**Ras GTPase-activating protein 1 (RASA1), Bos taurus [P09851]**

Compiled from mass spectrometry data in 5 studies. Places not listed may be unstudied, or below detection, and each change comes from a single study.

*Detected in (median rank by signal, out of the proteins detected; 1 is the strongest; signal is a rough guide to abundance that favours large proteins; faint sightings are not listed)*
arcuate nucleus — #1800 of 4300 (1 study)
blastocyst — #1300 of 2000 (1 study)
granulosa cells — #2100 of 4100 (1 study)
testis — #3000 of 4400 (1 study)
kidney — #3400 of 5200 (1 study)